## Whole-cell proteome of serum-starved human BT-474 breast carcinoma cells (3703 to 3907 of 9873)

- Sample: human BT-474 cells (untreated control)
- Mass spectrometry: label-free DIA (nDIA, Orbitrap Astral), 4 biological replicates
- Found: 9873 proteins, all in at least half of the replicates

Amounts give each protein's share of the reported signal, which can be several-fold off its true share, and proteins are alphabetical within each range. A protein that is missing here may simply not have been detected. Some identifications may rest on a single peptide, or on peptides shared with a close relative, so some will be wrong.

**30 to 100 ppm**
{"symbol": "ACYP1", "description": "Acylphosphatase-1"}
{"symbol": "ADD3", "description": "Gamma-adducin"}
{"symbol": "ADPGK", "description": "ADP-dependent glucokinase"}
{"symbol": "AGA", "description": "N(4)-(beta-N-acetylglucosaminyl)-L-asparaginase"}
{"symbol": "AKAP1", "description": "A-kinase anchor protein 1, mitochondrial"}
{"symbol": "AKAP8L", "description": "A-kinase anchor protein 8-like"}
{"symbol": "ALG10", "description": "Dol-P-Glc:Glc(2)Man(9)GlcNAc(2)-PP-Dol alpha-1,2-glucosyltransferase"}
{"symbol": "ALG6", "description": "Dolichyl pyrophosphate Man9GlcNAc2 alpha-1,3-glucosyltransferase"}
{"symbol": "ANAPC4", "description": "Anaphase-promoting complex subunit 4"}
{"symbol": "APOBEC3B", "description": "DNA dC->dU-editing enzyme APOBEC-3B"}
{"symbol": "ARAP1", "description": "Arf-GAP with Rho-GAP domain, ANK repeat and PH domain-containing protein 1"}
{"symbol": "ARHGAP18", "description": "Rho GTPase-activating protein 18"}
{"symbol": "ARHGEF12", "description": "Rho guanine nucleotide exchange factor 12"}
{"symbol": "ASCC1", "description": "Activating signal cointegrator 1 complex subunit 1"}
{"symbol": "ATG5", "description": "Autophagy protein 5"}
{"symbol": "ATP2B3", "description": "Plasma membrane calcium-transporting ATPase 3"}
{"symbol": "ATP6V0A2", "description": "V-type proton ATPase 116 kDa subunit a 2"}
{"symbol": "ATRX", "description": "Transcriptional regulator ATRX"}
{"symbol": "ATXN2", "description": "Ataxin-2"}
{"symbol": "AURKAIP1", "description": "Small ribosomal subunit protein mS38"}
{"symbol": "B4GALT7", "description": "Beta-1,4-galactosyltransferase 7"}
{"symbol": "BCAS3", "description": "BCAS3 microtubule associated cell migration factor"}
{"symbol": "BCL10", "description": "B-cell lymphoma/leukemia 10"}
{"symbol": "BET1L", "description": "BET1-like protein"}
{"symbol": "BPHL", "description": "Serine hydrolase BPHL"}
{"symbol": "BPTF", "description": "Nucleosome-remodeling factor subunit BPTF"}
{"symbol": "BSDC1", "description": "BSD domain-containing protein 1"}
{"symbol": "BUD23", "description": "18S rRNA (guanine-N(7))-methyltransferase"}
{"symbol": "C2CD5", "description": "C2 domain-containing protein 5"}
{"symbol": "C6orf132", "description": "Uncharacterized protein C6orf132"}
{"symbol": "CCDC88C", "description": "Protein Daple"}
{"symbol": "CCDC97", "description": "Coiled-coil domain-containing protein 97"}
{"symbol": "CCNB1", "description": "G2/mitotic-specific cyclin-B1"}
{"symbol": "CDC42EP4", "description": "Cdc42 effector protein 4"}
{"symbol": "CERT1", "description": "Ceramide transfer protein"}
{"symbol": "CETN1", "description": "Centrin-1"}
{"symbol": "CETN2", "description": "Centrin-2"}
{"symbol": "CHD1L", "description": "Chromodomain-helicase-DNA-binding protein 1-like"}
{"symbol": "CHD7", "description": "Chromodomain-helicase-DNA-binding protein 7"}
{"symbol": "CHURC1", "description": "Protein Churchill"}
{"symbol": "CIT", "description": "Citron Rho-interacting kinase"}
{"symbol": "CLIC5", "description": "Chloride intracellular channel protein 5"}
{"symbol": "CNNM4", "description": "Metal transporter CNNM4"}
{"symbol": "CNOT6", "description": "CCR4-NOT transcription complex subunit 6"}
{"symbol": "COA7", "description": "Cytochrome c oxidase assembly factor 7"}
{"symbol": "COG8", "description": "Conserved oligomeric Golgi complex subunit 8"}
{"symbol": "COQ5", "description": "2-methoxy-6-polyprenyl-1,4-benzoquinol methylase, mitochondrial"}
{"symbol": "CRBN", "description": "Protein cereblon"}
{"symbol": "CRTAP", "description": "Cartilage-associated protein"}
{"symbol": "CWC22", "description": "Pre-mRNA-splicing factor CWC22 homolog"}
{"symbol": "DERPC", "description": "Decreased expression in renal and prostate cancer protein"}
{"symbol": "DGCR8", "description": "Microprocessor complex subunit DGCR8"}
{"symbol": "DHRS1", "description": "Dehydrogenase/reductase SDR family member 1"}
{"symbol": "DNAAF10", "description": "Dynein axonemal assembly factor 10"}
{"symbol": "DNAJC21", "description": "DnaJ homolog subfamily C member 21"}
{"symbol": "DPH5", "description": "Diphthine methyl ester synthase"}
{"symbol": "DPYSL5", "description": "Dihydropyrimidinase-related protein 5"}
{"symbol": "DUS2", "description": "tRNA-dihydrouridine(20) synthase [NAD(P)+]-like"}
{"symbol": "ECE1", "description": "Endothelin-converting enzyme 1"}
{"symbol": "EIF1AX", "description": "Eukaryotic translation initiation factor 1A, X-chromosomal"}
{"symbol": "EMC10", "description": "ER membrane protein complex subunit 10"}
{"symbol": "ERCC2", "description": "General transcription and DNA repair factor IIH helicase subunit XPD"}
{"symbol": "ERGIC2", "description": "Endoplasmic reticulum-Golgi intermediate compartment protein 2"}
{"symbol": "EXOC8", "description": "Exocyst complex component 8"}
{"symbol": "FAM107B", "description": "Protein FAM107B"}
{"symbol": "FEZ2", "description": "Fasciculation and elongation protein zeta-2"}
{"symbol": "FITM2", "description": "Acyl-coenzyme A diphosphatase FITM2"}
{"symbol": "FLNC", "description": "Filamin-C"}
{"symbol": "FXN", "description": "Frataxin, mitochondrial"}
{"symbol": "GABARAPL1", "description": "Gamma-aminobutyric acid receptor-associated protein-like 1"}
{"symbol": "GALT", "description": "Galactose-1-phosphate uridylyltransferase"}
{"symbol": "GATB", "description": "Glutamyl-tRNA(Gln) amidotransferase subunit B, mitochondrial"}
{"symbol": "GGA1", "description": "ADP-ribosylation factor-binding protein GGA1"}
{"symbol": "GINS4", "description": "DNA replication complex GINS protein SLD5"}
{"symbol": "GNE", "description": "Bifunctional UDP-N-acetylglucosamine 2-epimerase/N-acetylmannosamine kinase"}
{"symbol": "GON7", "description": "EKC/KEOPS complex subunit GON7"}
{"symbol": "GOSR2", "description": "Golgi SNAP receptor complex member 2"}
{"symbol": "GTF2E1", "description": "General transcription factor IIE subunit 1"}
{"symbol": "GTF2H4", "description": "General transcription factor IIH subunit 4"}
{"symbol": "H2AC18", "description": "Histone H2A type 2-A"}
{"symbol": "HIF1AN", "description": "Hypoxia-inducible factor 1-alpha inhibitor"}
{"symbol": "INTS5", "description": "Integrator complex subunit 5"}
{"symbol": "IPO11", "description": "Importin-11"}
{"symbol": "ISCU", "description": "Iron-sulfur cluster assembly enzyme ISCU"}
{"symbol": "ITGA4", "description": "Integrin alpha-4"}
{"symbol": "ITGA6", "description": "Integrin alpha-6"}
{"symbol": "ITGAE", "description": "Integrin alpha-E"}
{"symbol": "KIF21A", "description": "Kinesin-like protein KIF21A"}
{"symbol": "KNSTRN", "description": "Small kinetochore-associated protein"}
{"symbol": "KRT16", "description": "Keratin, type I cytoskeletal 16"}
{"symbol": "KRT80", "description": "Keratin, type II cytoskeletal 80"}
{"symbol": "LEO1", "description": "RNA polymerase-associated protein LEO1"}
{"symbol": "LGALSL", "description": "Galectin-related protein"}
{"symbol": "LONP2", "description": "Lon protease homolog 2, peroxisomal"}
{"symbol": "LRRFIP2", "description": "Leucine-rich repeat flightless-interacting protein 2"}
{"symbol": "MAGED1", "description": "Melanoma-associated antigen D1"}
{"symbol": "MAP7D1", "description": "MAP7 domain-containing protein 1"}
{"symbol": "MED14", "description": "Mediator of RNA polymerase II transcription subunit 14"}
{"symbol": "MGLL", "description": "Monoglyceride lipase"}
{"symbol": "MPP7", "description": "MAGUK p55 subfamily member 7"}
{"symbol": "MRPL57", "description": "Large ribosomal subunit protein mL63"}
{"symbol": "MRPS14", "description": "Small ribosomal subunit protein uS14m"}
{"symbol": "MT-CO1", "description": "Cytochrome c oxidase subunit 1"}
{"symbol": "MTMR2", "description": "Phosphatidylinositol-3,5-bisphosphate 3-phosphatase MTMR2"}
{"symbol": "MYO9A", "description": "Unconventional myosin-IXa"}
{"symbol": "NCKIPSD", "description": "NCK-interacting protein with SH3 domain"}
{"symbol": "NCOR2", "description": "Nuclear receptor corepressor 2"}
{"symbol": "NDUFAF1", "description": "Complex I intermediate-associated protein 30, mitochondrial"}
{"symbol": "NIPBL", "description": "Nipped-B-like protein"}
{"symbol": "NLRX1", "description": "NLR family member X1"}
{"symbol": "NOP10", "description": "H/ACA ribonucleoprotein complex subunit 3"}
{"symbol": "OGFOD3", "description": "2-oxoglutarate and iron-dependent oxygenase domain-containing protein 3"}
{"symbol": "PARG", "description": "Poly(ADP-ribose) glycohydrolase"}
{"symbol": "PCF11", "description": "Pre-mRNA cleavage complex 2 protein Pcf11"}
{"symbol": "PDE6D", "description": "Retinal rod rhodopsin-sensitive cGMP 3',5'-cyclic phosphodiesterase subunit delta"}
{"symbol": "PEX1", "description": "Peroxisomal ATPase PEX1"}
{"symbol": "PFKFB2", "description": "6-phosphofructo-2-kinase/fructose-2,6-bisphosphatase 2"}
{"symbol": "PHKB", "description": "Phosphorylase b kinase regulatory subunit beta"}
{"symbol": "PIGK", "description": "GPI-anchor transamidase"}
{"symbol": "PIK3R4", "description": "Phosphoinositide 3-kinase regulatory subunit 4"}
{"symbol": "PIP4K2A", "description": "Phosphatidylinositol 5-phosphate 4-kinase type-2 alpha"}
{"symbol": "POLE", "description": "DNA polymerase epsilon catalytic subunit A"}
{"symbol": "POLR2D", "description": "DNA-directed RNA polymerase II subunit RPB4"}
{"symbol": "POLR3A", "description": "DNA-directed RNA polymerase III subunit RPC1"}
{"symbol": "POLR3E", "description": "DNA-directed RNA polymerase III subunit RPC5"}
{"symbol": "POMP", "description": "Proteasome maturation protein"}
{"symbol": "POU2F1", "description": "POU domain, class 2, transcription factor 1"}
{"symbol": "PPOX", "description": "Protoporphyrinogen oxidase"}
{"symbol": "PPP1R2", "description": "Protein phosphatase inhibitor 2"}
{"symbol": "PREX1", "description": "Phosphatidylinositol 3,4,5-trisphosphate-dependent Rac exchanger 1 protein"}
{"symbol": "PRMT3", "description": "Protein arginine N-methyltransferase 3"}
{"symbol": "PRPF38A", "description": "Pre-mRNA-splicing factor 38A"}
{"symbol": "PSME4", "description": "Proteasome activator complex subunit 4"}
{"symbol": "PTER", "description": "N-acetyltaurine hydrolase"}
{"symbol": "PTGR2", "description": "Prostaglandin reductase 2"}
{"symbol": "QRSL1", "description": "Glutamyl-tRNA(Gln) amidotransferase subunit A, mitochondrial"}
{"symbol": "RAB32", "description": "Ras-related protein Rab-32"}
{"symbol": "RAB8B", "description": "Ras-related protein Rab-8B"}
{"symbol": "RABAC1", "description": "Prenylated Rab acceptor protein 1"}
{"symbol": "RABEP1", "description": "Rab GTPase-binding effector protein 1"}
{"symbol": "RABGEF1", "description": "Rab5 GDP/GTP exchange factor"}
{"symbol": "RANBP10", "description": "Ran-binding protein 10"}
{"symbol": "RAP2A", "description": "Ras-related protein Rap-2a"}
{"symbol": "RBM26", "description": "RNA-binding protein 26"}
{"symbol": "RBM5", "description": "RNA-binding protein 5"}
{"symbol": "RBP1", "description": "Retinol-binding protein 1"}
{"symbol": "REPS1", "description": "RalBP1-associated Eps domain-containing protein 1"}
{"symbol": "RHOG", "description": "Rho-related GTP-binding protein RhoG"}
{"symbol": "RIMOC1", "description": "RAB7A-interacting MON1-CCZ1 complex subunit 1"}
{"symbol": "RMC1", "description": "Regulator of MON1-CCZ1 complex"}
{"symbol": "RSRC1", "description": "Serine/Arginine-related protein 53"}
{"symbol": "SAMD1", "description": "Sterile alpha motif domain-containing protein 1"}
{"symbol": "SH2D4A", "description": "SH2 domain-containing protein 4A"}
{"symbol": "SHC1", "description": "SHC-transforming protein 1"}
{"symbol": "SHROOM3", "description": "Protein Shroom3"}
{"symbol": "SLC25A29", "description": "Mitochondrial basic amino acids transporter"}
{"symbol": "SLC27A3", "description": "Long-chain fatty acid transport protein 3"}
{"symbol": "SLC44A1", "description": "Choline transporter-like protein 1"}
{"symbol": "SLC4A1AP", "description": "Kanadaptin"}
{"symbol": "SLC4A2", "description": "Anion exchange protein 2"}
{"symbol": "SNRNP27", "description": "U4/U6.U5 small nuclear ribonucleoprotein 27 kDa protein"}
{"symbol": "SNX29", "description": "Sorting nexin-29"}
{"symbol": "SRPRA", "description": "Signal recognition particle receptor subunit alpha"}
{"symbol": "STAG1", "description": "Cohesin subunit SA-1"}
{"symbol": "STK4", "description": "Serine/threonine-protein kinase 4"}
{"symbol": "STRIP1", "description": "Striatin-interacting protein 1"}
{"symbol": "SURF2", "description": "Surfeit locus protein 2"}
{"symbol": "SVIL", "description": "Supervillin"}
{"symbol": "SYS1", "description": "Protein SYS1 homolog"}
{"symbol": "SYVN1", "description": "E3 ubiquitin-protein ligase synoviolin"}
{"symbol": "TACC2", "description": "Transforming acidic coiled-coil-containing protein 2"}
{"symbol": "TACC3", "description": "Transforming acidic coiled-coil-containing protein 3"}
{"symbol": "TAP2", "description": "Antigen peptide transporter 2"}
{"symbol": "TBK1", "description": "Serine/threonine-protein kinase TBK1"}
{"symbol": "TCEAL4", "description": "Transcription elongation factor A protein-like 4"}
{"symbol": "TERF2", "description": "Telomeric repeat-binding factor 2"}
{"symbol": "TFIP11", "description": "Tuftelin-interacting protein 11"}
{"symbol": "THOC5", "description": "THO complex subunit 5"}
{"symbol": "TM7SF2", "description": "Delta(14)-sterol reductase TM7SF2"}
{"symbol": "TMA16", "description": "Translation machinery-associated protein 16"}
{"symbol": "TMEM41A", "description": "Transmembrane protein 41A"}
{"symbol": "TMEM87A", "description": "Transmembrane protein 87A"}
{"symbol": "TONSL", "description": "Tonsoku-like protein"}
{"symbol": "TRIP4", "description": "Activating signal cointegrator 1"}
{"symbol": "TRMT61A", "description": "tRNA (adenine(58)-N(1))-methyltransferase catalytic subunit TRMT61A"}
{"symbol": "TTC27", "description": "Tetratricopeptide repeat protein 27"}
{"symbol": "TTC38", "description": "Tetratricopeptide repeat protein 38"}
{"symbol": "TTC4", "description": "Tetratricopeptide repeat protein 4"}
{"symbol": "TTK", "description": "Dual specificity protein kinase TTK"}
{"symbol": "TXNL4A", "description": "Thioredoxin-like protein 4A"}
{"symbol": "UBAC2", "description": "Ubiquitin-associated domain-containing protein 2"}
{"symbol": "UBE4B", "description": "Ubiquitin conjugation factor E4 B"}
{"symbol": "UNC13D", "description": "Protein unc-13 homolog D"}
{"symbol": "USP24", "description": "Ubiquitin carboxyl-terminal hydrolase 24"}
{"symbol": "UTP11", "description": "Probable U3 small nucleolar RNA-associated protein 11"}
{"symbol": "UTP25", "description": "U3 small nucleolar RNA-associated protein 25 homolog"}
{"symbol": "VPS33B", "description": "Vacuolar protein sorting-associated protein 33B"}
{"symbol": "VPS37A", "description": "Vacuolar protein sorting-associated protein 37A"}
{"symbol": "VPS50", "description": "Syndetin"}
{"symbol": "WARS2", "description": "Tryptophan--tRNA ligase, mitochondrial"}
{"symbol": "WDHD1", "description": "WD repeat and HMG-box DNA-binding protein 1"}
{"symbol": "WDR55", "description": "WD repeat-containing protein 55"}
{"symbol": "WRNIP1", "description": "ATPase WRNIP1"}
{"symbol": "XXYLT1", "description": "Xyloside xylosyltransferase 1"}
{"symbol": "ZNF346", "description": "Zinc finger protein 346"}